**DUF2493 domain-containing protein (PP_2646), Pseudomonas putida [Q88JK3]**

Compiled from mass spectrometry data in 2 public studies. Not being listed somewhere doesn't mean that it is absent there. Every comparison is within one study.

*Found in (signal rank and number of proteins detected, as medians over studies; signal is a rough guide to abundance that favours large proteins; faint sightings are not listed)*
  cultured cells [rank 1600 of 3200 (2 studies, 1300 to 1800)]

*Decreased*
  0.5 uM PQQ vs DMSO, start-phase culture — Pseudomonas putida KT2440 cells — 3.2-fold (n=4)
  50 uM PQQ vs DMSO, start-phase culture — Pseudomonas putida KT2440 cells — 4.2-fold (n=4)